**Proteome of sheep lymphatic muscle cells cultured from a control hind-limb collecting vessel (rows 1–256 of 769)**

Lymphatic muscle cells are the contractile cells in the walls of collecting lymphatic vessels, and they pump lymph. In this sheep model, one of two parallel lymphatic vessels in a hind limb was ligated, and the opposite, uninjured leg served as the control. These cells grew out from the control leg's cranial collecting vessel, were pooled across animals and expanded in high-glucose medium with fetal bovine serum, and were analysed at passages 5 to 7 without mechanical stretching.

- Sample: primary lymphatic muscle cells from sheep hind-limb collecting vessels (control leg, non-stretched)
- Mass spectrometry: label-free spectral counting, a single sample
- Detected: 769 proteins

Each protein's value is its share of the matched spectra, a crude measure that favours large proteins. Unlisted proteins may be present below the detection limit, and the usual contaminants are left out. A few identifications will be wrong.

- JEQ12_004197 Vimentin — 42000 ppm
- FLNA Filamin A — 28000 ppm
- A0A3R5SS76 Actg1 — 24000 ppm
- MYH9 Myosin heavy chain 9 — 23000 ppm
- JEQ12_011133 PDZ domain-containing protein — 17000 ppm
- JEQ12_017855 Pyruvate kinase — 15000 ppm
- JEQ12_008362 Calponin-homology (CH) domain-containing protein — 12000 ppm
- TUBB Tubulin beta class I — 11000 ppm
- GAPDH Glyceraldehyde-3-phosphate dehydrogenase — 11000 ppm
- JEQ12_003735 phosphopyruvate hydratase — 11000 ppm
- PLEC Plectin — 11000 ppm
- JEQ12_005272 Uncharacterized protein — 11000 ppm
- TLN1 Talin 1 — 9200 ppm
- LOC105601979 Eukaryotic translation elongation factor 1 alpha 1 — 9000 ppm
- IQGAP1 IQ motif containing GTPase activating protein 1 — 8900 ppm
- ANXA2 Annexin A2 — 8200 ppm
- TUBA1B Tubulin alpha 1b — 7800 ppm
- JEQ12_003050 Myosin-10 — 7200 ppm
- FASN Fatty acid synthase — 7200 ppm
- JEQ12_000979 Prelamin-A/C — 6800 ppm
- HSP90AA1 Heat shock protein 90 alpha family class A member 1 — 6700 ppm
- EEF2 Elongation factor 2 — 6400 ppm
- JEQ12_002549 Protein disulfide-isomerase — 6300 ppm
- CLTC Clathrin heavy chain — 6300 ppm
- JEQ12_014590 ATP synthase subunit beta — 6300 ppm
- JEQ12_020258 Annexin — 6200 ppm
- JEQ12_016251 Calreticulin — 5800 ppm
- PDIA3 Protein disulfide isomerase family A member 3 — 5600 ppm
- JEQ12_013547 Endoplasmic reticulum chaperone BIP — 5500 ppm
- ACTN1 Actinin alpha 1 — 5400 ppm
- JEQ12_000269 Peroxiredoxin-1 — 5200 ppm
- JEQ12_009071 Transitional endoplasmic reticulum ATPase — 5200 ppm
- JEQ12_015735 Caldesmon — 5100 ppm
- JEQ12_012988 Vinculin — 5000 ppm
- JEQ12_014754 Cytoskeleton-associated protein 4 — 4800 ppm
- DYNC1H1 Dynein cytoplasmic 1 heavy chain 1 — 4500 ppm
- JEQ12_014739 Endoplasmin — 4500 ppm
- PGK1 Phosphoglycerate kinase — 4400 ppm
- JEQ12_005955 Transgelin — 4400 ppm
- A0A6P3ECA4 Glucose-6-phosphate isomerase — 4200 ppm
- ANXA1 Annexin A1 — 4100 ppm
- JEQ12_006379 Serpin H1 — 4100 ppm
- GSN Gelsolin — 4100 ppm
- PLS3 Plastin 3 — 4100 ppm
- JEQ12_012484 Fructose-bisphosphate aldolase — 4100 ppm
- JEQ12_019915 FERM domain-containing protein — 4000 ppm
- LOC101114082 Uncharacterized protein — 4000 ppm
- JEQ12_011508 Myoferlin — 4000 ppm
- LDHA Lactate dehydrogenase A — 3900 ppm
- DPYSL3 Dihydropyrimidinase like 3 — 3800 ppm
- PGAM1 Uncharacterized protein — 3800 ppm
- A0A836ABE0 Galectin — 3800 ppm
- JEQ12_018918 Glutathione S-transferase — 3700 ppm
- A0AC11BY65 Peptidyl-prolyl cis-trans isomerase — 3600 ppm
- YWHAE 14-3-3 protein epsilon — 3500 ppm
- JEQ12_012011 ATP synthase subunit alpha — 3500 ppm
- JEQ12_012747 Fascin — 3400 ppm
- CTSK Cathepsin K — 3400 ppm
- JEQ12_008922 Dihydropyrimidinase-related protein 2 — 3300 ppm
- COL6A3 Collagen type VI alpha 3 chain — 3300 ppm
- RNH1 Ribonuclease/angiogenin inhibitor 1 — 3200 ppm
- A0A6P3E766 Macrophage-capping protein — 3100 ppm
- TPM4 Tropomyosin 4 — 3100 ppm
- TAGLN2 Transgelin 2 — 3100 ppm
- CFL1 Cofilin-1 — 3000 ppm
- A0A6P3TI22 Tropomyosin alpha-1 chain — 3000 ppm
- HSPD1 Uncharacterized protein — 3000 ppm
- JEQ12_016836 Stress-70 protein, mitochondrial — 3000 ppm
- JEQ12_006782 Microtubule-associated protein 1B — 2900 ppm
- JEQ12_010487 Uncharacterized protein — 2900 ppm
- JEQ12_004058 Cysteine and glycine-rich protein 1 — 2900 ppm
- JEQ12_000182 Adenylyl cyclase-associated protein — 2800 ppm
- ACLY ATP-citrate synthase — 2800 ppm
- JEQ12_002706 Synaptic vesicle membrane protein VAT-1 homolog — 2700 ppm
- EIF4A1 Eukaryotic translation initiation factor 4A1 — 2700 ppm
- TPI1 Triosephosphate isomerase — 2700 ppm
- JEQ12_004295 Rab GDP dissociation inhibitor — 2700 ppm
- PFN1 Uncharacterized protein — 2600 ppm
- JEQ12_007311 Phosphatidylethanolamine-binding protein 1 — 2600 ppm
- PGD 6-phosphogluconate dehydrogenase, decarboxylating — 2600 ppm
- ANXA6 Annexin A6 — 2600 ppm
- JEQ12_010399 Uncharacterized protein — 2500 ppm
- JEQ12_007791 hyaluronoglucosaminidase — 2500 ppm
- TXNDC5 Thioredoxin domain containing 5 — 2400 ppm
- JEQ12_012624 Malate dehydrogenase — 2400 ppm
- JEQ12_008364 UDENN domain-containing protein — 2400 ppm
- PPIB Peptidylprolyl isomerase B — 2400 ppm
- ACTR3 Actin related protein 3 — 2400 ppm
- JEQ12_014575 Prolow-density lipoprotein receptor-related protein 1 — 2300 ppm
- ATP1A1 Sodium/potassium-transporting ATPase subunit alpha-1 — 2300 ppm
- CTSB Cathepsin B — 2300 ppm
- WDR1 WD repeat domain 1 — 2300 ppm
- HNRNPK Heteroous nuclear ribonucleoprotein K — 2200 ppm
- JEQ12_008109 PDZ domain-containing protein — 2200 ppm
- JEQ12_009821 Fibronectin — 2200 ppm
- CALM2 Calmodulin — 2100 ppm
- COL1A1 Collagen type I alpha 1 chain — 2100 ppm
- ANXA4 Annexin A4 — 2100 ppm
- JEQ12_010493 Chloride intracellular channel protein — 2100 ppm
- JEQ12_011227 Calpain-1 catalytic subunit — 2100 ppm
- JEQ12_017528 Uncharacterized protein — 2100 ppm
- CYB5R3 Cytochrome b5 reductase 3 — 2100 ppm
- Prdx6 Peroxiredoxin-6 — 2000 ppm
- JEQ12_015860 Protein disulfide-isomerase A4 — 2000 ppm
- A0A6P3TBK2 Cytosolic fatty-acid binding proteins domain-containing protein — 2000 ppm
- JEQ12_015600 Heterogeneous nuclear ribonucleoproteins A2/B1 — 2000 ppm
- ITGB1 Integrin beta-1 — 2000 ppm
- JEQ12_004667 14-3-3 domain-containing protein — 2000 ppm
- ALDH2 Aldehyde dehydrogenase 2 family member — 2000 ppm
- JEQ12_014498 T-complex protein 1 subunit beta — 2000 ppm
- JEQ12_002946 Nucleoside diphosphate kinase — 1900 ppm
- G6PD Glucose-6-phosphate dehydrogenase — 1900 ppm
- RRBP1 Ribosome binding protein 1 — 1900 ppm
- A0A836A6A5 Rho GDP-dissociation inhibitor 1 — 1900 ppm
- JEQ12_003585 Calpain-2 catalytic subunit — 1900 ppm
- LGALS3 Galectin 3 — 1900 ppm
- RPS27A Ribosomal protein S27a — 1900 ppm
- YWHAQ Tyrosine 3-monooxygenase/tryptophan 5-monooxygenase activation protein theta — 1800 ppm
- JEQ12_012498 Major vault protein — 1800 ppm
- YWHAZ 14-3-3 protein zeta/delta — 1800 ppm
- VDAC1 Non-selective voltage-gated ion channel VDAC1 — 1800 ppm
- A0A836A7Q0 Glycine--tRNA ligase — 1800 ppm
- CAPZA1 Capping actin protein of muscle Z-line subunit alpha 1 — 1800 ppm
- JEQ12_017534 Septin — 1800 ppm
- JEQ12_008381 Transketolase — 1700 ppm
- RPN2 Ribophorin II — 1700 ppm
- FLNC Filamin C — 1700 ppm
- JEQ12_001909 Collagen alpha-1(VI) chain — 1700 ppm
- JEQ12_012997 Non-selective voltage-gated ion channel VDAC2 — 1700 ppm
- PDIA6 Protein disulfide-isomerase A6 — 1700 ppm
- EIF5A Eukaryotic translation initiation factor 5A — 1700 ppm
- RACK1 Receptor for activated C kinase 1 — 1700 ppm
- EEF1G Eukaryotic translation elongation factor 1 gamma — 1600 ppm
- JEQ12_014609 EF-hand domain-containing protein — 1600 ppm
- JEQ12_017106 Large ribosomal subunit protein uL4 — 1600 ppm
- JEQ12_009677 Acyl-CoA-binding protein — 1600 ppm
- LOC101123553 procollagen-proline 4-dioxygenase — 1600 ppm
- COL1A2 Collagen type I alpha 2 chain — 1600 ppm
- JEQ12_011991 Tubulin beta chain — 1500 ppm
- JEQ12_011383 Cathepsin D — 1500 ppm
- VWA5A von Willebrand factor A domain containing 5A — 1500 ppm
- JEQ12_013827 T-complex protein 1 subunit delta — 1500 ppm
- MRCL3 Myosin regulatory light chain MRCL3 — 1500 ppm
- RAB7A Ras-related protein Rab-7a — 1500 ppm
- UBA1 Ubiquitin like modifier activating enzyme 1 — 1500 ppm
- IDH1 Isocitrate dehydrogenase [NADP] cytoplasmic — 1500 ppm
- RPSA Small ribosomal subunit protein uS2 — 1400 ppm
- A0A6P3YGV7 Protein S100-A10 — 1400 ppm
- JEQ12_007358 60S acidic ribosomal protein P0 — 1400 ppm
- JEQ12_004607 EF-hand domain-containing protein — 1400 ppm
- RCN1 Reticulocalbin 1 — 1400 ppm
- JEQ12_010171 F-actin-capping protein subunit beta — 1400 ppm
- JEQ12_002279 Importin-5 — 1400 ppm
- PSAP Prosaposin — 1400 ppm
- JEQ12_019587 ADP/ATP translocase — 1400 ppm
- RPN1 Ribophorin I — 1400 ppm
- RBM3 RNA binding motif protein 3 — 1400 ppm
- JEQ12_000415 Phosphoglucomutase-1 — 1400 ppm
- JEQ12_010914 40S ribosomal protein S12 — 1400 ppm
- MYO1C Myosin IC — 1400 ppm
- OAT Ornithine aminotransferase — 1400 ppm
- ITIH3 Inter-alpha-trypsin inhibitor heavy chain 3 — 1400 ppm
- HNRNPM Heterogeneous nuclear ribonucleoprotein M — 1300 ppm
- JEQ12_000984 T-complex protein 1 subunit gamma — 1300 ppm
- JEQ12_012626 Heat shock protein beta-1 — 1300 ppm
- CNN1 Calponin-1 — 1300 ppm
- LOC114108599 Uncharacterized protein — 1300 ppm
- RPL12 Ribosomal protein L12 — 1300 ppm
- JEQ12_014878 L-lactate dehydrogenase — 1300 ppm
- JEQ12_002868 Importin subunit beta-1 — 1300 ppm
- JEQ12_009377 Palladin — 1300 ppm
- JEQ12_009573 Prolyl endopeptidase FAP — 1300 ppm
- HADHA Trifunctional enzyme subunit alpha, mitochondrial — 1300 ppm
- CAPNS1 Calpain small subunit 1 — 1300 ppm
- GNB2 G protein subunit beta 2 — 1300 ppm
- MAP4 Microtubule associated protein 4 — 1300 ppm
- GPNMB Glycoprotein nmb — 1300 ppm
- UCHL1 Ubiquitin C-terminal hydrolase L1 — 1200 ppm
- CCT5 Chaperonin containing TCP1 subunit 5 — 1200 ppm
- JEQ12_000686 PPM-type phosphatase domain-containing protein — 1200 ppm
- JEQ12_010091 Chloride intracellular channel protein — 1200 ppm
- PRDX2 Peroxiredoxin 2 — 1200 ppm
- PYGL Glycogen phosphorylase, liver form — 1200 ppm
- SEPTIN2 Septin 2 — 1200 ppm
- LOC105605079 Uncharacterized protein — 1200 ppm
- JEQ12_020089 40S ribosomal protein S4 — 1200 ppm
- JEQ12_000994 Nestin — 1200 ppm
- JEQ12_002227 Arp2/3 complex 34 kDa subunit — 1200 ppm
- JEQ12_018983 Uncharacterized protein — 1200 ppm
- RPLP2 Uncharacterized protein — 1200 ppm
- TUBB2B Tubulin beta 2B class IIb — 1200 ppm
- LAP3 Leucine aminopeptidase 3 — 1200 ppm
- EPRS1 Glutamyl-prolyl-tRNA synthetase 1 — 1200 ppm
- HNRNPA3 Heteroous nuclear ribonucleoprotein A3 — 1200 ppm
- CS Citrate synthase — 1200 ppm
- CCT7 Chaperonin containing TCP1 subunit 7 — 1200 ppm
- ITGA5 Integrin subunit alpha 5 — 1200 ppm
- PPP2R1A Uncharacterized protein — 1200 ppm
- CCT8 Chaperonin containing TCP1 subunit 8 — 1200 ppm
- ATP6V1A ATPase H+ transporting V1 subunit A — 1200 ppm
- JEQ12_018813 RRM domain-containing protein — 1200 ppm
- JEQ12_006730 Nucleophosmin — 1100 ppm
- ME1 Malic enzyme 1 — 1100 ppm
- PCBP1 Poly(rC) binding protein 1 — 1100 ppm
- RPL3 Ribosomal protein L3 — 1100 ppm
- COPG1 COPI coat complex subunit gamma 1 — 1100 ppm
- AHCY Adenosylhomocysteinase — 1100 ppm
- COPB1 COPI coat complex subunit beta 1 — 1100 ppm
- JEQ12_015043 CD9 antigen — 1000 ppm
- RTN4 Reticulon 4 — 1000 ppm
- RPS3 Uncharacterized protein — 1000 ppm
- JEQ12_009708 glutaminase — 1000 ppm
- OXCT1 3-oxoacid CoA-transferase 1 — 1000 ppm
- LOC101114075 Uncharacterized protein — 1000 ppm
- SND1 Staphylococcal nuclease and tudor domain containing 1 — 1000 ppm
- JEQ12_009084 Phosphoserine aminotransferase — 1000 ppm
- GNAI2 G protein subunit alpha i2 — 1000 ppm
- JEQ12_014699 Solute carrier family 25 member 3 — 1000 ppm
- COL3A1 Collagen type III alpha 1 chain — 1000 ppm
- TCP1 T-complex 1 — 1000 ppm
- JEQ12_018975 FERM domain-containing protein — 1000 ppm
- CD99 Uncharacterized protein — 1000 ppm
- FKBP10 FKBP prolyl isomerase 10 — 1000 ppm
- JEQ12_011139 Neutral alpha-glucosidase AB — 1000 ppm
- JEQ12_010667 Histone H2A — 990 ppm
- JEQ12_015169 Uncharacterized protein — 990 ppm
- JEQ12_000215 procollagen-proline 3-dioxygenase — 990 ppm
- JEQ12_007749 Small ribosomal subunit protein eS17 — 990 ppm
- TXN Thioredoxin — 990 ppm
- LOC114109692 Uncharacterized protein — 990 ppm
- JEQ12_016792 Heat shock 70 kDa protein 4 — 990 ppm
- JEQ12_004788 Golgi apparatus protein 1 — 990 ppm
- A0A836ALT0 Serine--tRNA ligase, cytoplasmic — 990 ppm
- A0A836D9G8 Vigilin — 990 ppm
- JEQ12_018695 Myristoylated alanine-rich C-kinase substrate — 990 ppm
- PTBP1 Polypyrimidine tract binding protein 1 — 940 ppm
- JEQ12_019319 Aspartyl/asparaginyl beta-hydroxylase — 940 ppm
- MDH1 Malate dehydrogenase 1 — 940 ppm
- JEQ12_005320 Flavin reductase (NADPH) — 940 ppm
- ACO2 Aconitase 2 — 940 ppm
- JEQ12_012969 Group XIIB secretory phospholipase A2-like protein — 940 ppm
- JEQ12_007832 Hydroxylysine kinase — 940 ppm
- JEQ12_007931 Large ribosomal subunit protein uL18 — 940 ppm
- JEQ12_019750 thioredoxin-dependent peroxiredoxin — 880 ppm
- JEQ12_011270 small monomeric GTPase — 880 ppm
- JEQ12_009808 60S ribosomal protein L6 — 880 ppm
- JEQ12_015193 Alpha-galactosidase — 880 ppm
- RPS8 Ribosomal protein S8 — 880 ppm
- ATP5PD ATP synthase peripheral stalk subunit d — 880 ppm
- TMED10 Transmembrane p24 trafficking protein 10 — 880 ppm
- JEQ12_015584 Small ribosomal subunit protein uS13 — 880 ppm
- AP2B1 Adaptor related protein complex 2 subunit beta 1 — 880 ppm
- ACTR2 Actin related protein 2 — 880 ppm
- COPA COPI coat complex subunit alpha — 880 ppm
- TARS1 Threonyl-tRNA synthetase 1 — 880 ppm
- JEQ12_001765 Coatomer subunit beta' — 880 ppm

The most abundant proteins are cytoskeletal: vimentin, filamin A, actin, non-muscle myosin heavy chain 9, plectin and talin. Smooth-muscle actin-binding proteins such as caldesmon and transgelin also rank highly, alongside glycolytic enzymes and endoplasmic reticulum chaperones. These are expanded cells grown out from the vessel in culture, so the proteome reflects culture-adapted cells rather than muscle in the intact vessel wall.